# alpha-L-fucosidase (412394), Apis mellifera [A0A7M7IKC6]

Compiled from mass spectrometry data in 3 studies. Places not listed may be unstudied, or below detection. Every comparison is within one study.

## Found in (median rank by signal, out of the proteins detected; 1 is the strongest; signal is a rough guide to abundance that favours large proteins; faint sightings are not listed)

- venom	no. 130 of 450 (1 study)
- sperm	no. 820 of 3400 (1 study)
- whole body	no. 680 of 1700 (1 study)